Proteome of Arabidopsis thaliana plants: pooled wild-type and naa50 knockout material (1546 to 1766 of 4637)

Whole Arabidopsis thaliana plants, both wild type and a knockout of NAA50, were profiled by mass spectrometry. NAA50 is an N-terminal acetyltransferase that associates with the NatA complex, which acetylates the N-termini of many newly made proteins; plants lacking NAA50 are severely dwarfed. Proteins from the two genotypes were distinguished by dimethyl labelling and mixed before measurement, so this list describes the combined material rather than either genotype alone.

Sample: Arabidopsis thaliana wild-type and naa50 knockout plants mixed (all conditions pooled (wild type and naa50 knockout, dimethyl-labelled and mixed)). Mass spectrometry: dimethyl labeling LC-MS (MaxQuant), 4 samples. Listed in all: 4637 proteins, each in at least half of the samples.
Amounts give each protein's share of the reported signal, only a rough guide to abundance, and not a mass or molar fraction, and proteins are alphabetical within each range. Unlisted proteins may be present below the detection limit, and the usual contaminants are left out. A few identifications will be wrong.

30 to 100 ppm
- 4CLL7 4-coumarate--CoA ligase-like 7 [Q9M0X9]
- ABCE2 ABC transporter E family member 2 [Q8LPJ4]
- ABCI6 ABC transporter I family member 6, chloroplastic [Q9CAF5]
- ACC1 Acetyl-CoA carboxylase 1 [Q38970]
- ACP4 Acyl carrier protein 4, chloroplastic [Q9SW21]
- AGO1 Protein argonaute 1 [O04379]
- ALDH3H1 Aldehyde dehydrogenase family 3 member H1 [Q70DU8]
- ALY2 THO complex subunit 4B [Q8L719]
- AMC4 Metacaspase-4 [O64517]
- APT1 Adenine phosphoribosyltransferase 1, chloroplastic [P31166]
- At1g02475 Polyketide cyclase/dehydrase and lipid transport superfamily protein [AT1G02475]
- At1g02816 Uncharacterized protein [AT1G02816]
- At1g08160 Uncharacterized protein At1g08160 [Q8VZ13]
- At1g21440 At1g21440 [AT1G21440]
- At1g21770 Acyl-CoA N-acyltransferases (NAT) superfamily protein [AT1G21770]
- At1g22430 Alcohol dehydrogenase-like 1 [Q9SK86]
- At1g30630 Coatomer subunit epsilon-1 [Q9SA78]
- At1g33811 GDSL esterase/lipase At1g33811 [Q8L5Z1]
- AT1G36390.2
- At1g47710 Serpin-ZX [Q9S7T8]
- AT1G51805.1
- At1g53430 Probable LRR receptor-like serine/threonine-protein kinase At1g53430 [C0LGG8]
- At1g54860 (thale cress) hypothetical protein [AT1G54860]
- AT1G56050.1
- At1g56580 SMALLER WITH VARIABLE BRANCHES [AT1G56580]
- At1g62640 Beta-ketoacyl-[acyl-carrier-protein] synthase III, chloroplastic [P49243]
- At1g65230 Transmembrane protein, putative (DUF2358) [AT1G65230]
- At1g76140 Prolyl endopeptidase [AT1G76140]
- At2g17695 UPF0548 protein At2g17695 [Q8GXB1]
- AT2G23670.1 homolog of Synechocystis YCF37
- At2g24420 AT2G24420 protein [AT2G24420]
- At2g25430 Putative clathrin assembly protein At2g25430 [Q8LF20]
- At2g37690 phosphoribosylaminoimidazole carboxylase [AT2G37690]
- At2g44920 Thylakoid lumenal 15 kDa protein 1, chloroplastic [O22160]
- AT3G11400 eukaryotic translation initiation factor 3G1
- At3g13860 Chaperonin CPN60-like 2, mitochondrial [Q93ZM7]
- At3g17930 Defective Accumulation of Cytochrome b6/f complex [AT3G17930]
- At3g18860 Transducin family protein / WD-40 repeat family protein [AT3G18860]
- At3g20670 Probable histone H2A.2 [Q9LHQ5]
- At3g28270 UPF0496 protein At3g28270 [Q9LHD9]
- At3g44330 Nicalin [AT3G44330]
- AT3G53750.2 actin 3
- At3g56460 Enoyl reductase (ER) domain-containing protein [AT3G56460]
- AT3G61540.1
- AT4G12290.1
- AT4G12320.1 cytochrome P450, family 706, subfamily A, polypeptide 6
- At4g13500 At4g13500 [AT4G13500]
- At4g17830 Acetylornithine deacetylase [Q9C5C4]
- AT4G22010.1 SKU5 similar 4
- AT4G22690 cytochrome P450, family 706, subfamily A, polypeptide 1
- At4g28440 Uncharacterized protein At4g28440 [O49453]
- At4g29590 S-adenosyl-L-methionine-dependent methyltransferases superfamily protein [AT4G29590]
- At4g31530 NAD(P)-binding domain-containing protein [AT4G31530]
- At4g33760 Aspartate--tRNA ligase, chloroplastic/mitochondrial [F4JJT9]
- At5g08650 Translation factor GUF1 homolog, chloroplastic [Q9FNM5]
- At5g16400 Thioredoxin F2, chloroplastic [Q9XFH9]
- At5g17530 phosphoglucomutase (alpha-D-glucose-1,6-bisphosphate-dependent) [AT5G17530]
- AT5G20140 haem-binding protein 5
- At5g24165 (thale cress) hypothetical protein [AT5G24165]
- At5g25940 Nodulin-like protein [AT5G25940]
- At5g35970 AT5G35970 protein [AT5G35970]
- AT5G38530.1 tryptophan synthase beta type 2
- At5g39590 (thale cress) hypothetical protein [AT5G39590]
- At5g42100 Glucan endo-1,3-beta-glucosidase 10 [Q9FHX5]
- At5g42570 Endoplasmic reticulum transmembrane protein [AT5G42570]
- At5g43830 DUF3700 domain-containing protein [AT5G43830]
- At5g48790 LOW PSII ACCUMULATION protein (DUF1995) [AT5G48790]
- At5g55610 Isopentenyl-diphosphate delta-isomerase [AT5G55610]
- At5g57330 glucose-6-phosphate 1-epimerase [AT5G57330]
- At5g59250 D-xylose-proton symporter-like 3, chloroplastic [Q0WWW9]
- AT5G62350.1
- AZI1 pEARLI1-like lipid transfer protein 1 [Q9SU35]
- BGAL9 Beta-galactosidase 9 [Q9SCV3]
- BIP3 Heat shock 70 kDa protein BIP3 [Q8H1B3]
- BSK8 Serine/threonine-protein kinase BSK8 [Q9FHD7]
- BSL1 Serine/threonine-protein phosphatase BSL1 [Q8L7U5]
- BXL6 Probable beta-D-xylosidase 6 [Q9LXA8]
- CAP1 Cyclase-associated protein 1 [O65902]
- CB5-A Cytochrome b5 isoform A [Q9FDW8]
- CCaP1 Cytosolic calcium-binding protein 1 [Q9SXE9]
- CCB1 Protein COFACTOR ASSEMBLY OF COMPLEX C SUBUNIT B CCB1, chloroplastic [Q9LSE4]
- CCR1 Cinnamoyl-CoA reductase 1 [Q9S9N9]
- CGR2 Probable pectin methylesterase CGR2 [Q9M2Y6]
- CHUP1 Protein CHUP1, chloroplastic [Q9LI74]
- CIB22 NADH dehydrogenase [ubiquinone] 1 beta subcomplex subunit 9 [Q945M1]
- CP31B RNA-binding protein CP31B, chloroplastic [Q9FGS0]
- CRT3 Calreticulin-3 [O04153]
- CSE Caffeoylshikimate esterase [Q9C942]
- CSY2 Citrate synthase 2, peroxisomal [Q9LXS6]
- CYP26-2 Peptidyl-prolyl cis-trans isomerase CYP26-2, chloroplastic [F4HTT6]
- CYP71B6 Cytochrome P450 71B6 [O65787]
- CYP97C1 Carotene epsilon-monooxygenase, chloroplastic [Q6TBX7]
- CYT1 Mannose-1-phosphate guanylyltransferase 1 [O22287]
- DAAT D-amino-acid transaminase, chloroplastic [Q8L493]
- DAPB1 4-hydroxy-tetrahydrodipicolinate reductase 1, chloroplastic [O80574]
- DAPB3 Dihydrodipicolinate reductase-like protein CRR1, chloroplastic [Q9FJ82]
- DJ1E DJ-1 protein homolog E [Q9ZV19]
- DRP1C Phragmoplastin DRP1C [Q8LF21]
- DTX33 Protein DETOXIFICATION 33 [Q9SX83]
- ECA1 Calcium-transporting ATPase 1, endoplasmic reticulum-type [P92939]
- ECR Very-long-chain enoyl-CoA reductase [Q9M2U2]
- EMB2369 Leucine--tRNA ligase, chloroplastic/mitochondrial [Q9XEA0]
- ERD10 Dehydrin ERD10 [P42759]
- EXL2 Protein EXORDIUM-like 2 [Q9FE06]
- EXPA1 Expansin-A1 [Q9C554]
- FAD6 Omega-6 fatty acid desaturase, chloroplastic [P46312]
- FAX3 Protein FATTY ACID EXPORT 3, chloroplastic [Q9ZVH7]
- FIS1A Mitochondrial fission 1 protein A [Q9M1J1]
- FLN2 Fructokinase-like 2, chloroplastic [F4I0K2]
- FOLD4 Bifunctional protein FolD 4, chloroplastic [O65271]
- FTIP4 FT-interacting protein 4 [Q9C8H3]
- GAMMACA3 Gamma carbonic anhydrase 3, mitochondrial [Q94AU7]
- GET3B ATPase GET3B [A1L4Y1]
- GLB1 Nitrogen regulatory protein P-II homolog [Q9ZST4]
- GLT1 Glutamate synthase 1 [NADH], chloroplastic [Q9LV03]
- GSTU5 Glutathione S-transferase U5 [P46421]
- GSTU7 Glutathione S-transferase U7 [Q9ZW24]
- GYRA DNA gyrase subunit A, chloroplastic/mitochondrial [Q9CAF6]
- HCF164 Thioredoxin-like protein HCF164, chloroplastic [O23166]
- HIR1 Hypersensitive-induced response protein 1 [Q9FM19]
- HIT4 Protein HEAT INTOLERANT 4 [A2RVJ8]
- HO1 Heme oxygenase 1, chloroplastic [O48782]
- HSP70-2/HSP70-18 Heat shock 70 kDa protein 2 [P22954]
- HSP70-4 Heat shock 70 kDa protein 4 [Q9LHA8]
- HSP90-6 Heat shock protein 90-6, mitochondrial [F4JFN3]
- IDH6 Isocitrate dehydrogenase [NAD] catalytic subunit 6, mitochondrial [Q8LG77]
- IPMS1/IPMS2 2-isopropylmalate synthase 1, chloroplastic [Q9LPR4]
- IPP1 Isopentenyl-diphosphate Delta-isomerase I, chloroplastic [Q38929]
- ISA3 Isoamylase 3, chloroplastic [Q9M0S5]
- IVD Isovaleryl-CoA dehydrogenase, mitochondrial [Q9SWG0]
- LIL3.2 Light-harvesting complex-like protein 3 isotype 2, chloroplastic [Q6NKS4]
- LPR2 Multicopper oxidase LPR2 [Q949X9]
- LTD Protein LHCP TRANSLOCATION DEFECT [Q8VY88]
- LTPG6 Non-specific lipid transfer protein GPI-anchored 6 [F4I082]
- LTPG7 Non-specific lipid transfer protein GPI-anchored 7 [Q6NLF7]
- MBF1B Multiprotein-bridging factor 1b [Q9LXT3]
- MFL1 Protein MITOFERRINLIKE 1, chloroplastic [Q9FHX2]
- MSBP2 Membrane steroid-binding protein 2 [Q9M2Z4]
- MT-CYB Cytochrome b [P42792]
- nad5arabC
- ndhK NAD(P)H-quinone oxidoreductase subunit K, chloroplastic [P56756]
- NEET CDGSH iron-sulfur domain-containing protein NEET [Q9FLI7]
- NHL3 NDR1/HIN1-like protein 3 [Q9FNH6]
- NOP5-1 Probable nucleolar protein 5-1 [O04658]
- NRS/ER Bifunctional dTDP-4-dehydrorhamnose 3,5-epimerase/dTDP-4-dehydrorhamnose reductase [Q9LQ04]
- NTF2 Nuclear transport factor 2 [Q9FME2]
- ORP3C Oxysterol-binding protein-related protein 3C [Q93Y40]
- P5CSB Delta-1-pyrroline-5-carboxylate synthase B [P54888]
- PAD1 Proteasome subunit alpha type-7-A [P30186]
- PAE11 Pectin acetylesterase 11 [Q9FH82]
- PDIL2-3 Protein disulfide-isomerase 2-3 [O48773]
- PER27 Peroxidase 27 [Q43735]
- PER45 Peroxidase 45 [Q96522]
- PER57 Peroxidase 57 [Q43729]
- PFK1 ATP-dependent 6-phosphofructokinase 1 [Q9M0F9]
- PFP-BETA2 Pyrophosphate--fructose 6-phosphate 1-phosphotransferase subunit beta 2 [F4JGR5]
- PGIP2 Polygalacturonase inhibitor 2 [Q9M5J8]
- PP2AA3 Serine/threonine-protein phosphatase 2A 65 kDa regulatory subunit A gamma isoform [Q38951]
- PPC3-1.2 Probable protein phosphatase 2C 20 [Q9SIU8]
- PPD5 PsbP domain-containing protein 5, chloroplastic [P82715]
- PPOX2 Protoporphyrinogen oxidase 2, chloroplastic/mitochondrial [Q8S9J1]
- PPT1 Phosphoenolpyruvate/phosphate translocator 1, chloroplastic [Q8RXN3]
- PRP19B Pre-mRNA-processing factor 19 homolog 2 [O22785]
- PTAC2 Pentatricopeptide repeat-containing protein At1g74850, chloroplastic [Q9S7Q2]
- PXG3 Probable peroxygenase 3 [O22788]
- RABA1A Ras-related protein RABA1a [P28185]
- RABA2A Ras-related protein RABA2a [O04486]
- RABG3A Ras-related protein RABG3a [Q948K8]
- RABG3B Ras-related protein RABG3b [O04157]
- RANBP1B Ran-binding protein 1 homolog b [Q8RWG8]
- RBG2 Glycine-rich RNA-binding protein 2, mitochondrial [Q9SVM8]
- RER3 Protein RETICULATA-RELATED 3, chloroplastic [Q9C9Z2]
- RHON1 Rho-N domain-containing protein 1, chloroplastic [Q94K75]
- RPL10C Large ribosomal subunit protein uL16x [Q93W22]
- RPL35D Large ribosomal subunit protein uL29w [Q9LZ41]
- RPS14C Small ribosomal subunit protein uS11x [P42036]
- RPS31 Small ribosomal subunit protein bTHXc [O80439]
- RS40 Serine/arginine-rich splicing factor RS40 [P92965]
- RTNLB4 Reticulon-like protein B4 [Q9FFS0]
- SCAMP3 Secretory carrier-associated membrane protein 3 [Q9M5P2]
- SCPL25 Serine carboxypeptidase-like 25 [Q8L9Y0]
- SCPL49 Serine carboxypeptidase-like 49 [P32826]
- SCY1 Preprotein translocase subunit SCY1, chloroplastic [Q38885]
- SDR1 (+)-neomenthol dehydrogenase [Q9M2E2]
- SGR6 Protein SHOOT GRAVITROPISM 6 [F4IP13]
- SMD3B Small nuclear ribonucleoprotein SmD3b [Q9LM92]
- SS3 Starch synthase 3, chloroplastic/amyloplastic [F4IAG2]
- SSL4 Protein STRICTOSIDINE SYNTHASE-LIKE 4 [Q9SD07]
- SSU1 3-isopropylmalate dehydratase small subunit 1 [Q9ZW85]
- STN8 Serine/threonine-protein kinase STN8, chloroplastic [Q9LZV4]
- STR10 Rhodanese-like domain-containing protein 10 [Q9SR92]
- SYP22 Syntaxin-22 [P93654]
- TIC21 Protein TIC 21, chloroplastic [Q9SHU7]
- TIC56 Protein TIC 56, chloroplastic [Q7Y1W1]
- TIP2-2 Probable aquaporin TIP2-2 [Q41975]
- TKL-2 Transketolase-2, chloroplastic [F4IW47]
- TMN1 Transmembrane 9 superfamily member 1 [Q940G0]
- TMN12 Transmembrane 9 superfamily member 12 [F4JRE0]
- TMN9 Transmembrane 9 superfamily member 9 [Q9C5N2]
- TOM20-2 Mitochondrial import receptor subunit TOM20-2 [P82873]
- TUBB6 Tubulin beta-6 chain [P29514]
- TUBB7 Tubulin beta-7 chain [P29515]
- TUBB8 Tubulin beta-8 chain [P29516]
- UBA2A UBP1-associated protein 2A [Q9LES2]
- UBC35 Ubiquitin-conjugating enzyme E2 35 [Q94A97]
- UBP6 Ubiquitin carboxyl-terminal hydrolase 6 [Q949Y0]
- UGGT UDP-glucose:glycoprotein glucosyltransferase [Q0WL80]
- UGT73B1 UDP-glycosyltransferase 73B1 [Q8VZE9]
- UGT73C5 UDP-glycosyltransferase 73C5 [Q9ZQ94]
- UGT74D1 UDP-glycosyltransferase 74D1 [Q9SKC5]
- UGT74F2 UDP-glycosyltransferase 74F2 [O22822]
- UGT75B1 UDP-glycosyltransferase 75B1 [Q9LR44]
- UGT76C1 UDP-glycosyltransferase 76C1 [Q9FI99]
- UGT88A1 UDP-glycosyltransferase 88A1 [Q9LK73]
- VAD1 Protein VASCULAR ASSOCIATED DEATH 1, chloroplastic [F4HVW5]
- VHA-d1 V-type proton ATPase subunit d1 [Q9LJI5]
- VLN2 Villin-2 [O81644]
- VTE1 Tocopherol cyclase, chloroplastic [Q94FY7]
- WEB1 Protein WEAK CHLOROPLAST MOVEMENT UNDER BLUE LIGHT 1 [O48724]
- WHY1 Single-stranded DNA-binding protein WHY1, chloroplastic [Q9M9S3]
- YCF54 Protein YCF54, chloroplastic [Q9LVM3]